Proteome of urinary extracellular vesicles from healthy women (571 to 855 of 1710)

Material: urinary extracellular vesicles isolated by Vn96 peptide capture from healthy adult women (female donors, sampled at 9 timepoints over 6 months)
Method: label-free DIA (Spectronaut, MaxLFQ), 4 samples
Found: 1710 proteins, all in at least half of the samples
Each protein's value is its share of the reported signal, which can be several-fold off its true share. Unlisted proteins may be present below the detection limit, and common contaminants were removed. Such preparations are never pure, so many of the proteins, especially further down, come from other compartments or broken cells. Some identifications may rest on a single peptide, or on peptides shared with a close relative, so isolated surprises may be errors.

gene name	protein id	protein	amount (ppm)	detected in
MELTF	P08582	Melanotransferrin	350	4/4
CKB	P12277	Creatine kinase B-type	350	4/4
PI4KA	P42356	Phosphatidylinositol 4-kinase alpha	350	4/4
CD248	Q9HCU0	Endosialin	350	4/4
ARL15	Q9NXU5	ADP-ribosylation factor-like protein 15	350	4/4
RALB	P11234	Ras-related protein Ral-B	350	4/4
TF	P02787	Serotransferrin	350	4/4
NIT2	Q9NQR4	Omega-amidase NIT2	340	4/4
ZFYVE19	Q96K21	Abscission/NoCut checkpoint regulator	340	4/4
GC	P02774	Vitamin D-binding protein	340	4/4
NT5C	Q8TCD5	5'(3')-deoxyribonucleotidase, cytosolic type	340	4/4
SLC13A2	Q13183	Solute carrier family 13 member 2	340	4/4
MAMDC2	Q7Z304	MAM domain-containing protein 2	340	4/4
GSTT1	P30711	Glutathione S-transferase theta-1	340	4/4
HEG1	Q9ULI3	Protein HEG homolog 1	340	4/4
GSTO1	P78417	Glutathione S-transferase omega-1	340	4/4
CCT8	P50990	T-complex protein 1 subunit theta	340	4/4
ANXA5	P08758	Annexin A5	340	4/4
IGKV1D-33	P01593	Immunoglobulin kappa variable 1D-33	340	4/4
IGHV3-72	A0A0B4J1Y9	Immunoglobulin heavy variable 3-72	340	4/4
PCDH12	Q9NPG4	Protocadherin-12	340	4/4
GSTM1	P09488	Glutathione S-transferase Mu 1	340	4/4
SERPINB1	P30740	Leukocyte elastase inhibitor	340	4/4
B3GNT8	Q7Z7M8	UDP-GlcNAc:betaGal beta-1,3-N-acetylglucosaminyltransferase 8	340	4/4
CANX	P27824	Calnexin	340	4/4
NHERF1	O14745	Na(+)/H(+) exchange regulatory cofactor NHE-RF1	340	4/4
ACAT2	Q9BWD1	Acetyl-CoA acetyltransferase, cytosolic	340	4/4
CLN5	O75503	Bis(monoacylglycero)phosphate synthase CLN5	340	4/4
CTSG	P08311	Cathepsin G	340	3/4
YES1	P07947	Tyrosine-protein kinase Yes	330	4/4
LTF	P02788	Lactotransferrin	330	4/4
MTHFD1	P11586	C-1-tetrahydrofolate synthase, cytoplasmic	330	4/4
TLR2	O60603	Toll-like receptor 2	330	4/4
RALA	P11233	Ras-related protein Ral-A	330	4/4
GLA	P06280	Alpha-galactosidase A	330	4/4
GNA14	O95837	Guanine nucleotide-binding protein subunit alpha-14	330	4/4
SNF8	Q96H20	Vacuolar-sorting protein SNF8	330	4/4
IGLV1-47	P01700	Immunoglobulin lambda variable 1-47	330	4/4
S100A11	P31949	Protein S100-A11	330	4/4
KRT8	P05787	Keratin, type II cytoskeletal 8	330	4/4
CAPN1	P07384	Calpain-1 catalytic subunit	330	4/4
SNX18	Q96RF0	Sorting nexin-18	330	4/4
RPSA	P08865	Small ribosomal subunit protein uS2	330	4/4
ARRDC1	Q8N5I2	Arrestin domain-containing protein 1	330	4/4
CRNN	Q9UBG3	Cornulin	330	4/4
CCT5	P48643	T-complex protein 1 subunit epsilon	330	4/4
UGDH	O60701	UDP-glucose 6-dehydrogenase	330	4/4
MBTPS1	Q14703	Membrane-bound transcription factor site-1 protease	320	4/4
PAXX	Q9BUH6	Protein PAXX	320	4/4
PHPT1	Q9NRX4	14 kDa phosphohistidine phosphatase	320	4/4
SDCBP2	Q9H190	Syntenin-2	320	4/4
OLFM4	Q6UX06	Olfactomedin-4	320	4/4
ST13	P50502	Hsc70-interacting protein	320	4/4
NUCB1	Q02818	Nucleobindin-1	320	4/4
PRDX5	P30044	Peroxiredoxin-5, mitochondrial	320	4/4
ACTR3	P61158	Actin-related protein 3	320	4/4
SPAST	Q9UBP0	Spastin	320	4/4
IGHV3-23	P01764	Immunoglobulin heavy variable 3-23	320	4/4
SELENBP1	Q13228	Methanethiol oxidase	320	4/4
TUBB4B	P68371	Tubulin beta-4B chain	320	4/4
PACSIN3	Q9UKS6	Protein kinase C and casein kinase substrate in neurons protein 3	320	4/4
HRAS	P01112	GTPase HRas	320	4/4
IGKV1D-13	A0A0B4J2D9	Immunoglobulin kappa variable 1D-13	320	3/4
FAT4	Q6V0I7	Protocadherin Fat 4	320	4/4
CPNE3	O75131	Copine-3	320	4/4
GPD1L	Q8N335	Glycerol-3-phosphate dehydrogenase 1-like protein	320	4/4
RAB2A	P61019	Ras-related protein Rab-2A	320	4/4
MSN	P26038	Moesin	320	4/4
CTDSP1	Q9GZU7	Carboxy-terminal domain RNA polymerase II polypeptide A small phosphatase 1	320	4/4
GALNT18	Q6P9A2	Polypeptide N-acetylgalactosaminyltransferase 18	320	4/4
SPPL2A	Q8TCT8	Signal peptide peptidase-like 2A	320	4/4
CTSZ	Q9UBR2	Cathepsin Z	320	4/4
ARL3	P36405	ADP-ribosylation factor-like protein 3	320	4/4
CSNK2A1	P68400	Casein kinase II subunit alpha	320	4/4
SLC22A8	Q8TCC7	Organic anion transporter 3	320	4/4
MFSD1	Q9H3U5	Lysosomal dipeptide transporter MFSD1	310	4/4
PCBP1	Q15365	Poly(rC)-binding protein 1	310	4/4
BAIAP2L1	Q9UHR4	BAR/IMD domain-containing adapter protein 2-like 1	310	4/4
PON1	P27169	Serum paraoxonase/arylesterase 1	310	4/4
JCHAIN	P01591	Immunoglobulin J chain	310	4/4
XPNPEP2	O43895	Xaa-Pro aminopeptidase 2	310	4/4
TYMP	P19971	Thymidine phosphorylase	310	4/4
STXBP2	Q15833	Syntaxin-binding protein 2	310	4/4
CD81	P60033	CD81 antigen	310	4/4
OMD	Q99983	Osteomodulin	310	4/4
TRAPPC3	O43617	Trafficking protein particle complex subunit 3	310	4/4
ARHGAP18	Q8N392	Rho GTPase-activating protein 18	310	4/4
PNP	P00491	Purine nucleoside phosphorylase	310	4/4
ERAP1	Q9NZ08	Endoplasmic reticulum aminopeptidase 1	310	4/4
PPIB	P23284	Peptidyl-prolyl cis-trans isomerase B	310	4/4
PDZK1	Q5T2W1	Na(+)/H(+) exchange regulatory cofactor NHE-RF3	310	4/4
HLA-B	P01889	HLA class I histocompatibility antigen, B alpha chain	300	4/4
ATP5F1B	P06576	ATP synthase F(1) complex subunit beta, mitochondrial	300	4/4
SLC3A1	Q07837	Amino acid transporter heavy chain SLC3A1	300	4/4
RAB35	Q15286	Ras-related protein Rab-35	300	4/4
LRRC15	Q8TF66	Leucine-rich repeat-containing protein 15	300	4/4
P2RX4	Q99571	P2X purinoceptor 4	300	4/4
FURIN	P09958	Furin	300	4/4
CAPNS1	P04632	Calpain small subunit 1	300	4/4
HBM	Q6B0K9	Hemoglobin subunit mu	300	4/4
MVP	Q14764	Major vault protein	300	4/4
PTPRO	Q16827	Receptor-type tyrosine-protein phosphatase O	300	4/4
PLAU	P00749	Urokinase-type plasminogen activator	300	4/4
APOM	O95445	Apolipoprotein M	300	4/4
LMBRD1	Q9NUN5	Lysosomal cobalamin transport escort protein LMBD1	300	4/4
UCHL1	P09936	Ubiquitin carboxyl-terminal hydrolase isozyme L1	300	4/4
LBP	P18428	Lipopolysaccharide-binding protein	300	4/4
GK	P32189	Glycerol kinase	300	4/4
BLVRB	P30043	Flavin reductase (NADPH)	300	4/4
PSMD8	P48556	26S proteasome non-ATPase regulatory subunit 8	290	4/4
RAB25	P57735	Ras-related protein Rab-25	290	4/4
KRT19	P08727	Keratin, type I cytoskeletal 19	290	4/4
RRAS	P10301	Ras-related protein R-Ras	290	4/4
ADGRF1	Q5T601	Adhesion G-protein coupled receptor F1	290	4/4
IMPA2	O14732	Inositol monophosphatase 2	290	4/4
LNPEP	Q9UIQ6	Leucyl-cystinyl aminopeptidase	290	4/4
CD84	Q9UIB8	SLAM family member 5	290	4/4
PLOD3	O60568	Multifunctional procollagen lysine hydroxylase and glycosyltransferase LH3	290	4/4
SCAMP4	Q969E2	Secretory carrier-associated membrane protein 4	290	4/4
PPP2R1A	P30153	Serine/threonine-protein phosphatase 2A 65 kDa regulatory subunit A alpha isoform	290	4/4
AKR1B10	O60218	Aldo-keto reductase family 1 member B10	290	4/4
STX7	O15400	Syntaxin-7	290	4/4
RTN4RL2	Q86UN3	Reticulon-4 receptor-like 2	290	4/4
SLC44A2	Q8IWA5	Choline transporter-like protein 2	290	4/4
THBS1	P07996	Thrombospondin-1	290	4/4
RENBP	P51606	N-acylglucosamine 2-epimerase	290	4/4
EPS8L1	Q8TE68	Epidermal growth factor receptor kinase substrate 8-like protein 1	290	4/4
SH3BP4	Q9P0V3	SH3 domain-binding protein 4	290	4/4
NAAA	Q02083	N-acylethanolamine-hydrolyzing acid amidase	290	4/4
TALDO1	P37837	Transaldolase	290	4/4
ANXA2	P07355	Annexin A2	290	4/4
H2BC17	P23527	Histone H2B type 1-O	290	4/4
MOB1B	Q7L9L4	MOB kinase activator 1B	280	4/4
EXTL2	Q9UBQ6	Exostosin-like 2	280	4/4
ALDH1A1	P00352	Aldehyde dehydrogenase 1A1	280	4/4
FABP5	Q01469	Fatty acid-binding protein 5	280	4/4
PCDHB5	Q9Y5E4	Protocadherin beta-5	280	4/4
C5	P01031	Complement C5	280	4/4
PEBP1	P30086	Phosphatidylethanolamine-binding protein 1	280	4/4
CCT2	P78371	T-complex protein 1 subunit beta	280	4/4
IGSF8	Q969P0	Immunoglobulin superfamily member 8	280	4/4
DKK3	Q9UBP4	Dickkopf-related protein 3	280	4/4
ARPC2	O15144	Actin-related protein 2/3 complex subunit 2	280	4/4
A2M	P01023	Alpha-2-macroglobulin	280	4/4
PDXP	Q96GD0	Chronophin	280	4/4
SMPDL3B	Q92485	Acid sphingomyelinase-like phosphodiesterase 3b	280	4/4
CD55	P08174	Complement decay-accelerating factor	280	4/4
IGHV3-9	P01782	Immunoglobulin heavy variable 3-9	280	4/4
ATP6V1D	Q9Y5K8	V-type proton ATPase subunit D	280	4/4
EPHB3	P54753	Ephrin type-B receptor 3	280	4/4
APOC3	P02656	Apolipoprotein C-III	280	4/4
TOM1L2	Q6ZVM7	TOM1-like protein 2	280	4/4
CSTB	P04080	Cystatin-B	280	4/4
CNFN	Q9BYD5	Cornifelin	280	4/4
HEXB	P07686	Beta-hexosaminidase subunit beta	280	4/4
ANO6	Q4KMQ2	Anoctamin-6	280	4/4
ANGPTL3	Q9Y5C1	Angiopoietin-related protein 3	270	4/4
CNDP1	Q96KN2	Beta-Ala-His dipeptidase	270	4/4
UEVLD	Q8IX04	Ubiquitin-conjugating enzyme E2 variant 3	270	4/4
SORT1	Q99523	Sortilin	270	4/4
ITPA	Q9BY32	Inosine triphosphate pyrophosphatase	270	4/4
MYO1D	O94832	Unconventional myosin-Id	270	4/4
FLOT2	Q14254	Flotillin-2	270	4/4
H1-4	P10412	Histone H1.4	270	4/4
CCT3	P49368	T-complex protein 1 subunit gamma	270	4/4
F11	P03951	Coagulation factor XI	270	4/4
CRYZ	Q08257	Quinone oxidoreductase	270	4/4
FUT11	Q495W5	GDP-fucose protein O-fucosyltransferase 4	270	4/4
ATP6V1C1	P21283	V-type proton ATPase subunit C 1	270	4/4
DPP3	Q9NY33	Dipeptidyl peptidase 3	270	4/4
FGL2	Q14314	Fibroleukin	270	4/4
PNPO	Q9NVS9	Pyridoxine-5'-phosphate oxidase	260	4/4
PLA1A	Q53H76	Phospholipase A1 member A	260	4/4
STK24	Q9Y6E0	Serine/threonine-protein kinase 24	260	4/4
CANT1	Q8WVQ1	Soluble calcium-activated nucleotidase 1	260	4/4
MYL6	P60660	Myosin light polypeptide 6	260	4/4
RAN	P62826	GTP-binding nuclear protein Ran	260	4/4
PSMA3	P25788	Proteasome subunit alpha type-3	260	4/4
C1QTNF5	Q9BXJ0	Complement C1q tumor necrosis factor-related protein 5	260	4/4
SLC13A3	Q8WWT9	Na(+)/dicarboxylate cotransporter 3	260	4/4
PRCP	P42785	Lysosomal Pro-X carboxypeptidase	260	4/4
SLC39A4	Q6P5W5	Zinc transporter ZIP4	260	4/4
DDTL	A6NHG4	D-dopachrome decarboxylase-like protein	260	4/4
LYPLA2	O95372	Acyl-protein thioesterase 2	260	4/4
ARSB	P15848	Arylsulfatase B	260	4/4
TAGLN2	P37802	Transgelin-2	260	4/4
GNA13	Q14344	Guanine nucleotide-binding protein subunit alpha-13	260	4/4
VPS37C	A5D8V6	Vacuolar protein sorting-associated protein 37C	260	4/4
PLG	P00747	Plasminogen	260	4/4
TTYH3	Q9C0H2	Protein tweety homolog 3	260	4/4
ARL13B	Q3SXY8	ADP-ribosylation factor-like protein 13B	260	4/4
CACNA2D1	P54289	Voltage-dependent calcium channel subunit alpha-2/delta-1	260	4/4
CAB39	Q9Y376	Calcium-binding protein 39	260	4/4
PTPN11	Q06124	Tyrosine-protein phosphatase non-receptor type 11	260	4/4
CALM1	P0DP23	Calmodulin-1	260	4/4
BAIAP2	Q9UQB8	BAR/IMD domain-containing adapter protein 2	260	4/4
LTA4H	P09960	Leukotriene A-4 hydrolase	260	4/4
TMEM192	Q8IY95	Transmembrane protein 192	260	4/4
SLC35F6	Q8N357	Solute carrier family 35 member F6	260	4/4
UGP2	Q16851	UTP--glucose-1-phosphate uridylyltransferase	250	4/4
CPNE5	Q9HCH3	Copine-5	250	4/4
ULK3	Q6PHR2	Serine/threonine-protein kinase ULK3	250	4/4
RILPL2	Q969X0	RILP-like protein 2	250	4/4
SLC22A12	Q96S37	Solute carrier family 22 member 12	250	4/4
UBL3	O95164	Ubiquitin-like protein 3	250	4/4
CCT4	P50991	T-complex protein 1 subunit delta	250	4/4
CCT6A	P40227	T-complex protein 1 subunit zeta	250	4/4
FREM2	Q5SZK8	FRAS1-related extracellular matrix protein 2	250	4/4
HEXA	P06865	Beta-hexosaminidase subunit alpha	250	4/4
RBP4	P02753	Retinol-binding protein 4	250	4/4
TKT	P29401	Transketolase	250	4/4
VCP	P55072	Transitional endoplasmic reticulum ATPase	250	4/4
ENTPD6	O75354	Ectonucleoside triphosphate diphosphohydrolase 6	250	4/4
PCDHA6	Q9UN73	Protocadherin alpha-6	250	4/4
SAMM50	Q9Y512	Sorting and assembly machinery component 50 homolog	250	4/4
FAM151A	Q8WW52	Protein FAM151A	250	4/4
ACTR2	P61160	Actin-related protein 2	250	4/4
MYL12B	O14950	Myosin regulatory light chain 12B	250	4/4
CC2D1A	Q6P1N0	Coiled-coil and C2 domain-containing protein 1A	250	4/4
RAB43	Q86YS6	Ras-related protein Rab-43	250	4/4
CDH11	P55287	Cadherin-11	250	4/4
SLC5A12	Q1EHB4	Sodium-coupled monocarboxylate transporter 2	250	4/4
MIOX	Q9UGB7	Inositol oxygenase	250	4/4
DCTN2	Q13561	Dynactin subunit 2	250	4/4
FLOT1	O75955	Flotillin-1	250	4/4
CYFIP1	Q7L576	Cytoplasmic FMR1-interacting protein 1	240	4/4
RPS19	P39019	Small ribosomal subunit protein eS19	240	4/4
RHOF	Q9HBH0	Rho-related GTP-binding protein RhoF	240	4/4
UPK3A	O75631	Uroplakin-3a	240	4/4
TUBB2A	Q13885	Tubulin beta-2A chain	240	4/4
GALK1	P51570	Galactokinase	240	4/4
PHGDH	O43175	D-3-phosphoglycerate dehydrogenase	240	4/4
AFMID	Q63HM1	Kynurenine formamidase	240	4/4
PVR	P15151	Poliovirus receptor	240	4/4
TPMT	P51580	Thiopurine S-methyltransferase	240	4/4
MEGF8	Q7Z7M0	Multiple epidermal growth factor-like domains protein 8	240	4/4
KRT18	P05783	Keratin, type I cytoskeletal 18	240	4/4
IGHV3-7	P01780	Immunoglobulin heavy variable 3-7	240	4/4
CAPN2	P17655	Calpain-2 catalytic subunit	240	4/4
GPX4	P36969	Phospholipid hydroperoxide glutathione peroxidase GPX4	240	4/4
MXRA5	Q9NR99	Matrix-remodeling-associated protein 5	240	4/4
RAB1B	Q9H0U4	Ras-related protein Rab-1B	240	4/4
PCMT1	P22061	Protein-L-isoaspartate(D-aspartate) O-methyltransferase	240	4/4
CHMP4A	Q9BY43	Charged multivesicular body protein 4a	240	4/4
VAMP2	P63027	Vesicle-associated membrane protein 2	240	4/4
SLC2A13	Q96QE2	Proton myo-inositol cotransporter	240	4/4
SLITRK4	Q8IW52	SLIT and NTRK-like protein 4	240	4/4
PLBD2	Q8NHP8	Putative phospholipase B-like 2	240	4/4
VDAC2	P45880	Non-selective voltage-gated ion channel VDAC2	240	4/4
XYLT2	Q9H1B5	Xylosyltransferase 2	240	4/4
USP5	P45974	Ubiquitin carboxyl-terminal hydrolase 5	230	4/4
KLK3	P07288	Prostate-specific antigen	230	4/4
NME2	P22392	Nucleoside diphosphate kinase B	230	4/4
ANXA13	P27216	Annexin A13	230	4/4
FN1	P02751	Fibronectin	230	4/4
FUCA1	P04066	Tissue alpha-L-fucosidase	230	4/4
LAP3	P28838	Cytosol aminopeptidase	230	4/4
CCT7	Q99832	T-complex protein 1 subunit eta	230	4/4
CLDN2	P57739	Claudin-2	230	4/4
RAB21	Q9UL25	Ras-related protein Rab-21	230	4/4
ANKFY1	Q9P2R3	Rabankyrin-5	230	4/4
PITPNB	P48739	Phosphatidylinositol transfer protein beta isoform	230	4/4
VPS37B	Q9H9H4	Vacuolar protein sorting-associated protein 37B	230	4/4
FGB	P02675	Fibrinogen beta chain	230	4/4
CLIC4	Q9Y696	Chloride intracellular channel protein 4	230	4/4
BTN2A2	Q8WVV5	Butyrophilin subfamily 2 member A2	230	4/4
ALPL	P05186	Alkaline phosphatase, tissue-nonspecific isozyme	230	4/4
ARHGDIA	P52565	Rho GDP-dissociation inhibitor 1	230	4/4
RPS12	P25398	Small ribosomal subunit protein eS12	230	4/4
APLP2	Q06481	Amyloid beta precursor like protein 2	230	4/4
TNXB	P22105	Tenascin-X	230	4/4
ENTPD5	O75356	Nucleoside diphosphate phosphatase ENTPD5	230	4/4
ECHDC1	Q9NTX5	Ethylmalonyl-CoA decarboxylase	230	4/4
BCL2L2	Q92843	Bcl-2-like protein 2	220	4/4
QPRT	Q15274	Nicotinate-nucleotide pyrophosphorylase [carboxylating]	220	4/4
MRGPRF	Q96AM1	Mas-related G-protein coupled receptor member F	220	4/4
UBTD1	Q9HAC8	Ubiquitin domain-containing protein 1	220	4/4
AGMAT	Q9BSE5	Guanidino acid hydrolase, mitochondrial	220	4/4
SLC26A4	O43511	Pendrin	220	4/4
CALB1	P05937	Calbindin	220	4/4
GET3	O43681	ATPase GET3	220	4/4
ARL8A	Q96BM9	ADP-ribosylation factor-like protein 8A	220	4/4
GNS	P15586	N-acetylglucosamine-6-sulfatase	220	4/4
ST3GAL4	Q11206	CMP-N-acetylneuraminate-beta-galactosamide-alpha-2,3-sialyltransferase 4	220	4/4
RTN4RL1	Q86UN2	Reticulon-4 receptor-like 1	220	4/4